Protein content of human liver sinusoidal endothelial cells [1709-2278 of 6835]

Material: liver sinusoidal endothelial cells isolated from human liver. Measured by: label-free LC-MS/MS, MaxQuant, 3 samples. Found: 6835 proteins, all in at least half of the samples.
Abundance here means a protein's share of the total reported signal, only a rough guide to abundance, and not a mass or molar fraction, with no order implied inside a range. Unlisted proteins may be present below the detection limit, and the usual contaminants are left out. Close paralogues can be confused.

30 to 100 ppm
A0A0B4J2E5; AAK1 (AP2-associated protein kinase 1); ABCB10 (ATP-binding cassette sub-family B member 10, mitochondrial); ABCF3 (ATP-binding cassette sub-family F member 3); ABHD10 (Palmitoyl-protein thioesterase ABHD10, mitochondrial); ABHD14B (Putative protein-lysine deacylase ABHD14B); ABHD16A (Phosphatidylserine lipase ABHD16A); ACAA1 (3-ketoacyl-CoA thiolase, peroxisomal); ACO1 (Cytoplasmic aconitate hydratase); ACOT13 (Acyl-coenzyme A thioesterase 13); ACP1 (Low molecular weight phosphotyrosine protein phosphatase); ACP2 (Lysosomal acid phosphatase); ACSS2 (Acetyl-coenzyme A synthetase, cytoplasmic); ADAM15 (Disintegrin and metalloproteinase domain-containing protein 15); ADGRF5 (Adhesion G protein-coupled receptor F5); ADK (Adenosine kinase); AGPAT5 (1-acyl-sn-glycerol-3-phosphate acyltransferase epsilon); AHCTF1 (Protein ELYS); AHCYL1 (S-adenosylhomocysteine hydrolase-like protein 1); AHNAK2 (Protein AHNAK2); AK1 (Adenylate kinase isoenzyme 1); AKR7A2 (Aflatoxin B1 aldehyde reductase member 2); ALDH1B1 (Aldehyde dehydrogenase X, mitochondrial); ALDH1L2 (Mitochondrial 10-formyltetrahydrofolate dehydrogenase); ALDH3A2 (Aldehyde dehydrogenase family 3 member A2).
ALDOC (Fructose-bisphosphate aldolase C); ALG1 (Chitobiosyldiphosphodolichol beta-mannosyltransferase); ALG2 (Alpha-1,3/1,6-mannosyltransferase ALG2); ANAPC2 (Anaphase-promoting complex subunit 2); ANXA3 (Annexin A3); AP3S1 (AP-3 complex subunit sigma-1); APLP2 (Amyloid beta precursor like protein 2); APPL1 (DCC-interacting protein 13-alpha); AQR (RNA helicase aquarius); ARAP3 (Arf-GAP with Rho-GAP domain, ANK repeat and PH domain-containing protein 3); ARPC5L (Actin-related protein 2/3 complex subunit 5-like protein); ASMTL (Probable bifunctional dTTP/UTP pyrophosphatase/methyltransferase protein); ATG7 (Ubiquitin-like modifier-activating enzyme ATG7); ATP2B1 (Plasma membrane calcium-transporting ATPase 1); ATP6V0A1 (V-type proton ATPase 116 kDa subunit a 1); ATP6V0D1 (V-type proton ATPase subunit d 1); ATP6V1E1 (V-type proton ATPase subunit E 1); ATP6V1H (V-type proton ATPase subunit H); ATXN10 (Ataxin-10); ATXN2 (Ataxin-2); BCAP29 (B-cell receptor-associated protein 29); BID (BH3-interacting domain death agonist); BLMH (Bleomycin hydrolase); BLVRB (Flavin reductase (NADPH)); BMS1 (Ribosome biogenesis protein BMS1 homolog).
BOLA2 (BolA-like protein 2); BOP1 (Ribosome biogenesis protein BOP1); BPNT2 (Golgi-resident adenosine 3',5'-bisphosphate 3'-phosphatase); CAB39 (Calcium-binding protein 39); CAMK2D (Calcium/calmodulin-dependent protein kinase type II subunit delta); CARHSP1 (Calcium-regulated heat-stable protein 1); CCDC22 (Coiled-coil domain-containing protein 22); CD2AP (CD2-associated protein); CD68 (Macrosialin); CD99 (CD99 antigen); CDC73 (Parafibromin); CDH5 (Cadherin-5); CDIPT (CDP-diacylglycerol--inositol 3-phosphatidyltransferase); CDS2 (Phosphatidate cytidylyltransferase 2); CEMIP2 (Cell surface hyaluronidase CEMIP2); CHCHD2/CHCHD2P9 (Coiled-coil-helix-coiled-coil-helix domain-containing protein 2); CHERP (Calcium homeostasis endoplasmic reticulum protein); CHMP5 (Charged multivesicular body protein 5); CHORDC1 (Cysteine and histidine-rich domain-containing protein 1); CHTOP (Chromatin target of PRMT1 protein); CIAPIN1 (Anamorsin); CISD1 (CDGSH iron-sulfur domain-containing protein 1); CLASP1 (CLIP-associating protein 1); CLCN7 (H(+)/Cl(-) exchange transporter 7); CLU (Clusterin).
CLUH (Clustered mitochondria protein homolog); CMAS (N-acylneuraminate cytidylyltransferase); CNBP (CCHC-type zinc finger nucleic acid binding protein); CNIH4 (Protein cornichon homolog 4); CNPY2 (Protein canopy homolog 2); COG5 (Conserved oligomeric Golgi complex subunit 5); COPS6 (COP9 signalosome complex subunit 6); COPS7A (COP9 signalosome complex subunit 7a); COPS8 (COP9 signalosome complex subunit 8); CORO7 (Coronin-7); COX7C (Cytochrome c oxidase subunit 7C, mitochondrial); CPSF3 (Cleavage and polyadenylation specificity factor subunit 3); CRK (Adapter molecule crk); CRKL (Crk-like protein); CSNK1A1 (Casein kinase I isoform alpha); CSNK2B (Casein kinase II subunit beta); CSTF1 (Cleavage stimulation factor subunit 1); CTNNBL1 (Beta-catenin-like protein 1); CTSZ (Cathepsin Z); CUL1 (Cullin-1); CUL3 (Cullin-3); CUL5 (Cullin-5); CYGB (Cytoglobin); CYRIB (CYFIP-related Rac1 interactor B); DAGLB (Diacylglycerol lipase-beta).
DAP3 (Small ribosomal subunit protein mS29); DAZAP1 (DAZ-associated protein 1); DCTN3 (Dynactin subunit 3); DDAH1 (N(G),N(G)-dimethylarginine dimethylaminohydrolase 1); DDX24 (ATP-dependent RNA helicase DDX24); DDX54 (ATP-dependent RNA helicase DDX54); DENND4C (DENN domain-containing protein 4C); DHX29 (ATP-dependent RNA helicase DHX29); DIAPH2 (Protein diaphanous homolog 2); DIMT1 (Dimethyladenosine transferase); DIP2B (Disco-interacting protein 2 homolog B); DNAJB1 (DnaJ homolog subfamily B member 1); DNAJC5 (DnaJ homolog subfamily C member 5); DNAJC9 (DnaJ homolog subfamily C member 9); DNMBP (Dynamin-binding protein); DOCK1 (Dedicator of cytokinesis protein 1); DOCK7 (Dedicator of cytokinesis protein 7); DPAGT1 (UDP-N-acetylglucosamine--dolichyl-phosphate N-acetylglucosaminephosphotransferase); DPP4 (Dipeptidyl peptidase 4); DPP7 (Dipeptidyl peptidase 2); DRG2 (Developmentally-regulated GTP-binding protein 2); DTD1 (D-aminoacyl-tRNA deacylase 1); DUT (Deoxyuridine 5'-triphosphate nucleotidohydrolase, mitochondrial); EEFSEC (Selenocysteine-specific elongation factor); EIF1 (Eukaryotic translation initiation factor 1).
EIF1AX/EIF1AY (Eukaryotic translation initiation factor 1A, X-chromosomal); EIF2AK2 (Interferon-induced, double-stranded RNA-activated protein kinase); EIF2B1 (Translation initiation factor eIF2B subunit alpha); EIF2B2 (Translation initiation factor eIF2B subunit beta); EIF2B3 (Translation initiation factor eIF2B subunit gamma); EIF4E2 (Eukaryotic translation initiation factor 4E type 2); EIF4G3 (Eukaryotic translation initiation factor 4 gamma 3); ELAC2 (Zinc phosphodiesterase ELAC protein 2); ELP1 (Elongator complex protein 1); EMC2 (ER membrane protein complex subunit 2); EMC3 (ER membrane protein complex subunit 3); EML1 (Echinoderm microtubule-associated protein-like 1); EML3 (Echinoderm microtubule-associated protein-like 3); EOGT (EGF domain-specific O-linked N-acetylglucosamine transferase); EPHA2 (Ephrin type-A receptor 2); EPS15 (Epidermal growth factor receptor substrate 15); EPS15L1 (Epidermal growth factor receptor substrate 15-like 1); EPS8 (Epidermal growth factor receptor kinase substrate 8); EPS8L2 (Epidermal growth factor receptor kinase substrate 8-like protein 2); ERC1 (ELKS/Rab6-interacting/CAST family member 1); ERMP1 (Endoplasmic reticulum metallopeptidase 1); EXOC1 (Exocyst complex component 1); EXOC2 (Exocyst complex component 2); EXOC3L2 (Exocyst complex component 3-like protein 2); EXOSC10 (Exosome complex component 10).
EXOSC4 (Exosome complex component RRP41); EXOSC6 (Exosome complex component MTR3); FAHD1 (Oxaloacetate tautomerase FAHD1, mitochondrial); FAM162A (Protein FAM162A); FAM3C (Protein FAM3C); FAR1 (Fatty acyl-CoA reductase 1); FBLL1 (RNA 2'-O-methyltransferase FBLL1); FCGRT (IgG receptor FcRn large subunit p51); FHL2 (Four and a half LIM domains protein 2); FKBP11 (Peptidyl-prolyl cis-trans isomerase FKBP11); FKBP2 (Peptidyl-prolyl cis-trans isomerase FKBP2); FNDC3A (Fibronectin type-III domain-containing protein 3A); FOXK1 (Forkhead box protein K1); FTSJ3 (pre-rRNA 2'-O-ribose RNA methyltransferase FTSJ3); G6PC3 (Glucose-6-phosphatase 3); GAK (Cyclin-G-associated kinase); GALK1 (Galactokinase); GALNT1 (Polypeptide N-acetylgalactosaminyltransferase 1); GIGYF2 (GRB10-interacting GYF protein 2); GIMAP4 (GTPase IMAP family member 4); GIPC1 (PDZ domain-containing protein GIPC1); GLOD4 (Glyoxalase domain-containing protein 4); GLRX (Glutaredoxin-1); GMPPB (Mannose-1-phosphate guanylyltransferase catalytic subunit beta); GNB4 (Guanine nucleotide-binding protein subunit beta-4).
GNG11 (Guanine nucleotide-binding protein G(I)/G(S)/G(O) subunit gamma-11); GNL3 (Guanine nucleotide-binding protein-like 3); GNPNAT1 (Glucosamine 6-phosphate N-acetyltransferase); GOLGA2 (Golgin subfamily A member 2); GOLM1 (Golgi membrane protein 1); GPAA1 (GPI-anchor transamidase component GPAA1); GRSF1 (G-rich sequence factor 1); GSS (Glutathione synthetase); GYG1 (Glycogenin-1); GYS1 (Glycogen [starch] synthase, muscle); HAT1 (Histone acetyltransferase type B catalytic subunit); HDGFL2 (Hepatoma-derived growth factor-related protein 2); HEBP1 (Heme-binding protein 1); HECTD3 (E3 ubiquitin-protein ligase HECTD3); HGSNAT (Heparan-alpha-glucosaminide N-acetyltransferase); HIP1 (Huntingtin-interacting protein 1); HMGB3 (High mobility group protein B3); HNRNPLL (Heterogeneous nuclear ribonucleoprotein L-like); HPRT1 (Hypoxanthine-guanine phosphoribosyltransferase); HS2ST1 (Heparan sulfate 2-O-sulfotransferase 1); HSD17B2 (17-beta-hydroxysteroid dehydrogenase type 2); HSDL2 (Hydroxysteroid dehydrogenase-like protein 2); HSPBP1 (Hsp70-binding protein 1); HTRA2 (Serine protease HTRA2, mitochondrial); HTT (Huntingtin).
ICAM1 (Intercellular adhesion molecule 1); IDI1 (Isopentenyl-diphosphate Delta-isomerase 1); IER3IP1 (Immediate early response 3-interacting protein 1); IFI35 (Interferon-induced 35 kDa protein); IGFBP7 (Insulin-like growth factor-binding protein 7); IK (Protein Red); IKBKB (Inhibitor of nuclear factor kappa-B kinase subunit beta); IL6ST (Interleukin-6 receptor subunit beta); INTS1 (Integrator complex subunit 1); INTS3 (Integrator complex subunit 3); ITGB3 (Integrin beta-3); ITPA (Inosine triphosphate pyrophosphatase); ITPR2 (Inositol 1,4,5-trisphosphate-gated calcium channel ITPR2); ITPRID2 (Protein ITPRID2); ITSN1 (Intersectin-1); JAGN1 (Protein jagunal homolog 1); KANK3 (KN motif and ankyrin repeat domain-containing protein 3); KBTBD11 (Kelch repeat and BTB domain-containing protein 11); KDM1A (Lysine-specific histone demethylase 1A); KIAA2013 (Uncharacterized protein KIAA2013); KPNA4 (Importin subunit alpha-3); KPNA6 (Importin subunit alpha-7); LAMB2 (Laminin subunit beta-2); LAMTOR3 (Ragulator complex protein LAMTOR3); LARP7 (La-related protein 7).
LAS1L (Ribosomal biogenesis protein LAS1L); LEMD2 (LEM domain-containing protein 2); LNPEP (Leucyl-cystinyl aminopeptidase); LNPK (Endoplasmic reticulum junction formation protein lunapark); LPCAT2 (Lysophosphatidylcholine acyltransferase 2); LPCAT3 (Lysophospholipid acyltransferase 5); LRRC8A (Volume-regulated anion channel subunit LRRC8A); LRRFIP2 (Leucine-rich repeat flightless-interacting protein 2); LSM2 (U6 snRNA-associated Sm-like protein LSm2); LSM7 (U6 snRNA-associated Sm-like protein LSm7); LUC7L3 (Luc7-like protein 3); LXN (Latexin); LYAR (Cell growth-regulating nucleolar protein); MAP1LC3B/MAP1LC3B2 (Microtubule-associated protein 1 light chain 3 beta); MAP2K1 (Dual specificity mitogen-activated protein kinase kinase 1); MAP2K2 (Dual specificity mitogen-activated protein kinase kinase 2); MAP7D1 (MAP7 domain-containing protein 1); MAT1A (S-adenosylmethionine synthase isoform type-1); MAVS (Mitochondrial antiviral-signaling protein); MCMBP (Mini-chromosome maintenance complex-binding protein); MCU (Calcium uniporter protein, mitochondrial); MDN1 (Midasin); MEMO1 (Protein MEMO1); METAP2 (Methionine aminopeptidase 2); MFAP1 (Microfibrillar-associated protein 1).
MFSD10 (Major facilitator superfamily domain-containing protein 10); MGAT2 (Alpha-1,6-mannosyl-glycoprotein 2-beta-N-acetylglucosaminyltransferase); MICAL1 ([F-actin]-monooxygenase MICAL1); MICOS10 (MICOS complex subunit MIC10); MLKL (Mixed lineage kinase domain-like protein); MMAB (Corrinoid adenosyltransferase MMAB); MON2 (Protein MON2 homolog); MPDU1 (Mannose-P-dolichol utilization defect 1 protein); MRPL11 (Large ribosomal subunit protein uL11m); MRPL17 (Large ribosomal subunit protein bL17m); MRPL19 (Large ribosomal subunit protein bL19m); MRPL37 (Large ribosomal subunit protein mL37); MRPL39 (Large ribosomal subunit protein mL39); MRPL4 (Large ribosomal subunit protein uL4m); MRPL44 (Large ribosomal subunit protein mL44); MRPS2 (Small ribosomal subunit protein uS2m); MRPS22 (Small ribosomal subunit protein mS22); MRPS23 (Small ribosomal subunit protein mS23); MRPS26 (Small ribosomal subunit protein mS26); MRPS34 (Small ribosomal subunit protein mS34); MRPS7 (Small ribosomal subunit protein uS7m); MSMO1 (Methylsterol monooxygenase 1); MT-ND5 (NADH-ubiquinone oxidoreductase chain 5); MTCH1 (Mitochondrial carrier homolog 1); MTPAP (Poly(A) RNA polymerase, mitochondrial).
MTPN (Myotrophin); MTX1 (Metaxin-1); MTX2 (Metaxin-2); MVD (Diphosphomevalonate decarboxylase); MYO18A (Unconventional myosin-XVIIIa); MYO1B (Unconventional myosin-Ib); MYO9B (Unconventional myosin-IXb); NAA10 (N-alpha-acetyltransferase 10); NAA50 (N-alpha-acetyltransferase 50); NADSYN1 (Glutamine-dependent NAD(+) synthetase); NAPRT (Nicotinate phosphoribosyltransferase); NCAPG (Condensin complex subunit 3); NCDN (Neurochondrin); NCEH1 (Neutral cholesterol ester hydrolase 1); NDUFA10 (NADH dehydrogenase [ubiquinone] 1 alpha subcomplex subunit 10, mitochondrial); NDUFA2 (NADH dehydrogenase [ubiquinone] 1 alpha subcomplex subunit 2); NDUFA7 (NADH dehydrogenase [ubiquinone] 1 alpha subcomplex subunit 7); NDUFA8 (NADH dehydrogenase [ubiquinone] 1 alpha subcomplex subunit 8); NDUFAB1 (Acyl carrier protein, mitochondrial); NDUFAF3 (NADH dehydrogenase [ubiquinone] 1 alpha subcomplex assembly factor 3); NDUFB1 (NADH dehydrogenase [ubiquinone] 1 beta subcomplex subunit 1); NDUFB5 (NADH dehydrogenase [ubiquinone] 1 beta subcomplex subunit 5, mitochondrial); NDUFB9 (NADH dehydrogenase [ubiquinone] 1 beta subcomplex subunit 9); NDUFV3 (NADH dehydrogenase [ubiquinone] flavoprotein 3, mitochondrial); NECTIN2 (Nectin-2).
NEDD8/MDP1 (Ubiquitin-like protein NEDD8); NEU1 (Sialidase-1); NFIC (Nuclear factor 1 C-type); NHERF2 (Na(+)/H(+) exchange regulatory cofactor NHE-RF2); NID2 (Nidogen-2); NIPSNAP2 (Protein NipSnap homolog 2); NLN (Neurolysin, mitochondrial); NLRC3 (NLR family CARD domain-containing protein 3); NOC2L (Nucleolar complex protein 2 homolog); NOC3L (Nucleolar complex protein 3 homolog); NOC4L (Nucleolar complex protein 4 homolog); NOL6 (Nucleolar protein 6); NOL9 (Polynucleotide 5'-hydroxyl-kinase NOL9); NOLC1 (Nucleolar and coiled-body phosphoprotein 1); NOSTRIN (Nostrin); NPC1 (NPC intracellular cholesterol transporter 1); NPTN (Neuroplastin); NR2F2 (COUP transcription factor 2); NRAS (GTPase NRas); NRBP1 (Nuclear receptor-binding protein); NRM (Nurim); NT5DC2 (5'-nucleotidase domain-containing protein 2); NUMB (Protein numb homolog); NUP62 (Nuclear pore glycoprotein p62); NUP88 (Nuclear pore complex protein Nup88).
NUTF2 (Nuclear transport factor 2); NXF1 (Nuclear RNA export factor 1); OAS2 (2'-5'-oligoadenylate synthase 2); OAS3 (2'-5'-oligoadenylate synthase 3); OCIAD1 (OCIA domain-containing protein 1); OGA (Protein O-GlcNAcase); OGT (UDP-N-acetylglucosamine--peptide N-acetylglucosaminyltransferase 110 kDa subunit); ORMDL2 (ORM1-like protein 2); OSBP (Oxysterol-binding protein 1); OXSR1 (Serine/threonine-protein kinase OSR1); P3H3 (Prolyl 3-hydroxylase 3); PAIP1 (Polyadenylate-binding protein-interacting protein 1); PAPSS1 (Bifunctional 3'-phosphoadenosine 5'-phosphosulfate synthase 1); PBDC1 (Protein PBDC1); PBXIP1 (Pre-B-cell leukemia transcription factor-interacting protein 1); PCNP (PEST proteolytic signal-containing nuclear protein); PDCD10 (Programmed cell death protein 10); PDCD6 (Programmed cell death protein 6); PDS5B (Sister chromatid cohesion protein PDS5 homolog B); PDXDC1 (Pyridoxal-dependent decarboxylase domain-containing protein 1); PDXK (Pyridoxal kinase); PEA15 (Astrocytic phosphoprotein PEA-15); PES1 (Pescadillo homolog); PEX11B (Peroxisomal membrane protein 11B); PFDN1 (Prefoldin subunit 1).
PFDN4 (Prefoldin subunit 4); PFDN6 (Prefoldin subunit 6); PFN2 (Profilin-2); PHLDB1 (Pleckstrin homology-like domain family B member 1); PI4KA (Phosphatidylinositol 4-kinase alpha); PIGT (GPI-anchor transamidase component PIGT); PIK3R4 (Phosphoinositide 3-kinase regulatory subunit 4); PITPNB (Phosphatidylinositol transfer protein beta isoform); PKN1 (Serine/threonine-protein kinase N1); PLCG2 (1-phosphatidylinositol 4,5-bisphosphate phosphodiesterase gamma-2); PLD3 (5'-3' exonuclease PLD3); PLPBP (Pyridoxal phosphate homeostasis protein); PLRG1 (Pleiotropic regulator 1); PLSCR3 (Phospholipid scramblase 3); PMPCA (Mitochondrial-processing peptidase subunit alpha); PNPO (Pyridoxine-5'-phosphate oxidase); POFUT2 (GDP-fucose protein O-fucosyltransferase 2); POLDIP2 (Polymerase delta-interacting protein 2); POLDIP3 (Polymerase delta-interacting protein 3); POLR2H (DNA-directed RNA polymerases I, II, and III subunit RPABC3); PPCS (Phosphopantothenate--cysteine ligase); PPIF (Peptidyl-prolyl cis-trans isomerase F, mitochondrial); PPOX (Protoporphyrinogen oxidase); PPP2R5E (Serine/threonine-protein phosphatase 2A 56 kDa regulatory subunit epsilon isoform); PPP4R1 (Serine/threonine-protein phosphatase 4 regulatory subunit 1).
PPP5C (Serine/threonine-protein phosphatase 5); PPP6C (Serine/threonine-protein phosphatase 6 catalytic subunit); PPP6R3 (Serine/threonine-protein phosphatase 6 regulatory subunit 3); PRKAG1 (5'-AMP-activated protein kinase subunit gamma-1); PRPF3 (U4/U6 small nuclear ribonucleoprotein Prp3); PRRC2A (Protein PRRC2A); PSAT1 (Phosphoserine aminotransferase); PSMB6 (Proteasome subunit beta type-6); PSMB8 (Proteasome subunit beta type-8); PSMD10 (26S proteasome non-ATPase regulatory subunit 10); PSMD14 (26S proteasome non-ATPase regulatory subunit 14); PSMD9 (26S proteasome non-ATPase regulatory subunit 9); PSMG2 (Proteasome assembly chaperone 2); PTDSS1 (Phosphatidylserine synthase 1); PTGIS (Prostacyclin synthase); PTGS1 (Prostaglandin G/H synthase 1); PTK2 (Focal adhesion kinase 1); PTPN11 (Tyrosine-protein phosphatase non-receptor type 11); PTRH2 (Peptidyl-tRNA hydrolase 2, mitochondrial); PUM3 (Pumilio homolog 3); PVR (Poliovirus receptor); RAB11FIP5 (Rab11 family-interacting protein 5); RAB3GAP1 (Rab3 GTPase-activating protein catalytic subunit); RABGAP1 (Rab GTPase-activating protein 1); RABGGTA (Geranylgeranyl transferase type-2 subunit alpha).
RAC1 (Ras-related C3 botulinum toxin substrate 1); RAD21 (Double-strand-break repair protein rad21 homolog); RALGAPB (Ral GTPase-activating protein subunit beta); RANBP3 (Ran-binding protein 3); RAPH1 (Ras-associated and pleckstrin homology domains-containing protein 1); RBFOX2 (RNA binding protein fox-1 homolog 2); RBM15 (RNA-binding protein 15); RBM17 (Splicing factor 45); RBM28 (RNA-binding protein 28); RBX1 (E3 ubiquitin-protein ligase RBX1); RDH14 (Retinol dehydrogenase 14); RELN (Reelin); RETSAT (All-trans-retinol 13,14-reductase); REXO2 (Oligoribonuclease, mitochondrial); RFTN1 (Raftlin); RHOG (Rho-related GTP-binding protein RhoG); RIC8A (Chaperone Ric-8A); RIPK1 (Receptor-interacting serine/threonine-protein kinase 1); RMDN3 (Regulator of microtubule dynamics protein 3); RNMT (mRNA cap guanine-N(7) methyltransferase); RNPS1 (RNA-binding protein with serine-rich domain 1); RO60 (RNA-binding protein RO60); ROCK1 (Rho-associated protein kinase 1); RPL7L1 (Ribosomal protein uL30-like); RPS29 (Small ribosomal subunit protein uS14).
RRAGC (Ras-related GTP-binding protein C); RRM1 (Ribonucleoside-diphosphate reductase large subunit); RRP1B (Ribosomal RNA processing protein 1 homolog B); SAE1 (SUMO-activating enzyme subunit 1); SART1 (U4/U6.U5 tri-snRNP-associated protein 1); SCAMP1 (Secretory carrier-associated membrane protein 1); SCARB1 (Scavenger receptor class B member 1); SCCPDH (Saccharopine dehydrogenase-like oxidoreductase); SCO1 (Protein SCO1 homolog, mitochondrial); SCRIB (Protein scribble homolog); SDHC (Succinate dehydrogenase cytochrome b560 subunit, mitochondrial); SDHD (Succinate dehydrogenase [ubiquinone] cytochrome b small subunit, mitochondrial); SEC23B (Protein transport protein Sec23B); SEC24B (Protein transport protein Sec24B); SEC62 (Translocation protein SEC62); SELENOS (Selenoprotein S); SF3A2 (Splicing factor 3A subunit 2); SF3B4 (Splicing factor 3B subunit 4); SF3B6 (Splicing factor 3B subunit 6); SH3KBP1 (SH3 domain-containing kinase-binding protein 1); SH3TC1 (SH3 domain and tetratricopeptide repeat-containing protein 1); SIPA1 (Signal-induced proliferation-associated protein 1); SKIC3 (Superkiller complex protein 3); SLC12A9 (Solute carrier family 12 member 9); SLC20A1 (Sodium-dependent phosphate transporter 1).
SLC25A20 (Mitochondrial carnitine/acylcarnitine carrier protein); SLC25A22 (Mitochondrial glutamate carrier 1); SLC35B2 (Adenosine 3'-phospho 5'-phosphosulfate transporter 1); SLC35F6 (Solute carrier family 35 member F6); SLFN5 (Schlafen family member 5); SMAD2 (Mothers against decapentaplegic homolog 2); SMAP (Small acidic protein); SMARCA4 (SWI/SNF-related matrix-associated actin-dependent regulator of chromatin subfamily A member 4); SMARCE1 (SWI/SNF-related matrix-associated actin-dependent regulator of chromatin subfamily E member 1); SMPD4 (Sphingomyelin phosphodiesterase 4); SNCG (Gamma-synuclein); SNRPB2 (U2 small nuclear ribonucleoprotein B''); SNW1 (SNW domain-containing protein 1); SNX17 (Sorting nexin-17); SNX5 (Sorting nexin-5); SNX8 (Sorting nexin-8); SON (Protein SON); SP100 (Nuclear autoantigen Sp-100); SPECC1L (Cytospin-A); SRP19 (Signal recognition particle 19 kDa protein); SRRM1 (Serine/arginine repetitive matrix protein 1); SRSF5 (Serine/arginine-rich splicing factor 5); STAT6 (Signal transducer and activator of transcription 6); STAU1 (Double-stranded RNA-binding protein Staufen homolog 1); STK24 (Serine/threonine-protein kinase 24).
STMN1 (Stathmin); STMP1 (Short transmembrane mitochondrial protein 1); STX4 (Syntaxin-4); STXBP1 (Syntaxin-binding protein 1); SUMF2 (Inactive C-alpha-formylglycine-generating enzyme 2); SUMO1 (Small ubiquitin-related modifier 1); SUN1 (SUN domain-containing protein 1); SUPT6H (Transcription elongation factor SPT6); SVIL (Supervillin); SYNE3 (Nesprin-3); SYNM (Synemin); SYPL1 (Synaptophysin-like protein 1); TANC1 (Protein TANC1); TAP1 (Antigen peptide transporter 1); TBC1D23 (TBC1 domain family member 23); TBC1D4 (TBC1 domain family member 4); TBC1D9B (TBC1 domain family member 9B); TBCB (Tubulin-folding cofactor B); TBL1XR1 (F-box-like/WD repeat-containing protein TBL1XR1); TBL2 (Transducin beta-like protein 2); TBRG4 (FAST kinase domain-containing protein 4); TBXAS1 (Thromboxane-A synthase); TCEA1 (Transcription elongation factor A protein 1); TELO2 (Telomere length regulation protein TEL2 homolog); TGFBR2 (TGF-beta receptor type-2).
THEM6 (Protein THEM6); THOC2 (THO complex subunit 2); TIAL1 (Nucleolysin TIAR); TINAGL1 (Tubulointerstitial nephritis antigen-like); TM4SF1 (Transmembrane 4 L6 family member 1); TM9SF4 (Transmembrane 9 superfamily member 4); TMCO1 (Calcium load-activated calcium channel); TMED3 (Transmembrane emp24 domain-containing protein 3); TMED4 (Transmembrane emp24 domain-containing protein 4); TMEM147 (BOS complex subunit TMEM147); TMEM205 (Transmembrane protein 205); TMEM208 (Transmembrane protein 208); TMEM30A (Cell cycle control protein 50A); TMEM97 (Sigma intracellular receptor 2); TMSB4X (Thymosin beta-4); TMTC3 (Protein O-mannosyl-transferase TMTC3); TMX2 (Thioredoxin-related transmembrane protein 2); TNS2 (Tensin-2); TOMM5 (Mitochondrial import receptor subunit TOM5 homolog); TOMM7 (Mitochondrial import receptor subunit TOM7 homolog); TOP2A (DNA topoisomerase 2-alpha); TOR4A (Torsin-4A); TP53I11 (Tumor protein p53-inducible protein 11); TPM2 (Tropomyosin beta chain); TRA2A (Transformer-2 protein homolog alpha).
TRIM22 (E3 ubiquitin-protein ligase TRIM22); TRIP13 (Pachytene checkpoint protein 2 homolog); TRMT10C (tRNA methyltransferase 10 homolog C); TRPV2 (Transient receptor potential cation channel subfamily V member 2); TSFM (Elongation factor Ts, mitochondrial); TUBA4A (Tubulin alpha-4A chain); TUBGCP2 (Gamma-tubulin complex component 2); TUBGCP3 (Gamma-tubulin complex component 3); TXNDC17 (Thioredoxin domain-containing protein 17); TYK2 (Non-receptor tyrosine-protein kinase TYK2); TYMP (Thymidine phosphorylase); UBA6 (Ubiquitin-like modifier-activating enzyme 6); UBE2M (NEDD8-conjugating enzyme Ubc12); UBE2O ((E3-independent) E2 ubiquitin-conjugating enzyme); UBE3C (Ubiquitin-protein ligase E3C); UBTF (Nucleolar transcription factor 1); UBXN4 (UBX domain-containing protein 4); UFC1 (Ubiquitin-fold modifier-conjugating enzyme 1); UMPS (Uridine 5'-monophosphate synthase); USP10 (Ubiquitin carboxyl-terminal hydrolase 10); USP15 (Ubiquitin carboxyl-terminal hydrolase 15); UTP14A (U3 small nucleolar RNA-associated protein 14 homolog A); UTP20 (Small subunit processome component 20 homolog); VAC14 (Protein VAC14 homolog); VAMP5 (Vesicle-associated membrane protein 5).
VMA21 (Vacuolar ATPase assembly integral membrane protein VMA21); VMP1 (Vacuole membrane protein 1); VPS16 (Vacuolar protein sorting-associated protein 16 homolog); VPS18 (Vacuolar protein sorting-associated protein 18 homolog); VPS51 (Vacuolar protein sorting-associated protein 51 homolog); WASF2 (Actin-binding protein WASF2); WASHC2A (WASH complex subunit 2A); WBP11 (WW domain-binding protein 11); WDFY1 (WD repeat and FYVE domain-containing protein 1); WDR12 (Ribosome biogenesis protein WDR12); WDR3 (WD repeat-containing protein 3); WNK1 (Serine/threonine-protein kinase WNK1); XAB2 (Pre-mRNA-splicing factor SYF1); YIF1B (Protein YIF1B); YLPM1 (YLP motif-containing protein 1); YTHDC2 (3'-5' RNA helicase YTHDC2); ZC3H18 (Zinc finger CCCH domain-containing protein 18); ZNF207 (BUB3-interacting and GLEBS motif-containing protein ZNF207); ZW10 (Centromere/kinetochore protein zw10 homolog); ZZEF1 (Zinc finger ZZ-type and EF-hand domain-containing protein 1).